Tmem87b, Transmembrane protein 87B, Mus musculus

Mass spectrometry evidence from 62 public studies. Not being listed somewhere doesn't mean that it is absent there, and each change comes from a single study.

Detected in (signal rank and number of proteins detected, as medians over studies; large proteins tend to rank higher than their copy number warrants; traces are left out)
- colon epithelium (Mus musculus with Citrobacter rodentium)	rank 2200 of 6300 (1 study)
- intestinal epithelial cells	rank 3100 of 7300 (1 study)
- colon epithelial cells	rank 3000 of 6800 (3 studies, 1800 to 3200)
- B16 cells	rank 2900 of 5600 (1 study)
- brain endothelial cells	rank 3600 of 6400 (2 studies, 3400 to 3800)
- dorsal root ganglion	rank 4300 of 8800 (2 studies, 4200 to 4300)
- intestine	rank 4000 of 7800 (2 studies, 3800 to 4300)
- subcutaneous adipose tissue	rank 4300 of 8700 (1 study)
- hepatocytes	rank 3900 of 7100 (2 studies, 3200 to 4600)
- small intestine	rank 3900 of 6900 (1 study)
- liver-recruited macrophages	rank 3200 of 4600 (1 study)
- kidney tubules	rank 3600 of 5600 (1 study)
- cancer-associated fibroblasts	rank 3600 of 5500 (1 study)
- mini-oocytes	rank 3800 of 6000 (1 study)
- thoracic aorta	rank 4400 of 7900 (1 study)
- visceral adipose tissue	rank 4600 of 8700 (1 study)
- liver sinusoidal endothelial cells	rank 4100 of 6500 (1 study)
- pancreas	rank 4600 of 7900 (1 study)
- IMG microglial cells	rank 4600 of 7300 (1 study)
- colon	rank 5300 of 9400 (2 studies, 4200 to 6400)
- cultured microglia	rank 4600 of 7000 (1 study)
- brown adipose tissue	rank 4900 of 7900 (1 study)
- testis	rank 5100 of 8600 (3 studies, 5100 to 6000)
- jejunum	rank 4900 of 7600 (2 studies, 3500 to 6300)
- kidney	rank 4900 of 7700 (6 studies, 3500 to 6500)
- gonadal white adipocytes	rank 4900 of 7600 (1 study)
- adipose tissue	rank 4500 of 6500 (1 study)
- embryonic fibroblasts	rank 5300 of 8600 (2 studies, 4700 to 5800)
- lung	rank 5500 of 9100 (3 studies, 3000 to 6700)
- BV-2 cells	rank 5300 of 8100 (1 study)
- liver	rank 5300 of 8000 (4 studies, 3700 to 7200)
- pancreatic islets	rank 5600 of 8500 (2 studies, 5500 to 5800)
- thalamus	rank 5800 of 8800 (1 study)
- primary neurons	rank 6200 of 9200 (1 study)
- brain	rank 6400 of 9200 (2 studies, 5500 to 7300)
- glomeruli	rank 6700 of 9700 (1 study)

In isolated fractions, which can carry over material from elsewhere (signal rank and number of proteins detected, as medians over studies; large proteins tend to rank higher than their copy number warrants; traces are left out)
- lung, extracellular vesicles	rank 260 of 2600 (1 study)

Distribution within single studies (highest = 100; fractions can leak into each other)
- fractions of 4T1 cells: motile vesicles 100, 2800 g pellet 83, blebbisomes 38, large extracellular vesicles 27, down to small extracellular vesicles 17

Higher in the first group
- CYLD-deficient vs wild-type, day 3 of reprogramming — mouse embryonic fibroblasts and early iPSC colonies during reprogramming with Yamanaka factors — 3.4× (n=3)
- CYLD-deficient vs wild-type, day 4 of reprogramming — mouse embryonic fibroblasts and early iPSC colonies during reprogramming with Yamanaka factors — 2.5× (n=3)
- day 3 vs day 0 of reprogramming, CYLD-deficient — mouse embryonic fibroblasts and early iPSC colonies during reprogramming with Yamanaka factors — 3× (n=3)
- sepsis-associated acute kidney injury vs sepsis without kidney injury, both 24 h after LPS — kidney of adult male C57BL/6 mice — 1.6× (n=6)
- ischemia-reperfusion injury vs sham, both on control diet — kidney of male mice — 1.6× (n=3)
- C26 tumour-bearing cachexia vs PBS control, both vehicle-treated — liver of adult male CD2F1 mice — 1.7× (n=4)
- day 21 vs day 7 of osteogenic differentiation — matrix vesicles isolated from extracellular matrix of MC3T3-E1 mouse osteoblast cultures — 3.1× (n=3)
- tirapazamine-resistant subline (kept in 5 µM tirapazamine) vs parental line — mouse MH22a hepatoma cells — 1.4× (n=3)
- zygotene vs leptotene spermatocytes — sorted male germ cells from mouse testis — 2.8× (n=3)

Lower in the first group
- Ndufs4 knockout vs non-targeting control — allograft tumors of mouse melanoma cells grown in C57BL/6 mice — 1.9× (n=4)
- postnatal day 5 vs day 2 — oocytes isolated from mouse ovaries — 2.4× (n=6)

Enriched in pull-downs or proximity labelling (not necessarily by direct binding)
- LysoTag (L+) lysosome IP vs control (L-) IP — lysosome immunoprecipitates from liver of adult mice — 47× (n=3)

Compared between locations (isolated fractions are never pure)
- MoVes vs small EVs — extracellular vesicles from mouse 4T1 breast cancer cells — 6.5× higher (n=3)
- MoVes vs large EVs — extracellular vesicles from mouse 4T1 breast cancer cells — 3.3× higher (n=3)
- dorsal spinal cord vs dorsal root ganglia — Mus musculus — 5× lower (n=6)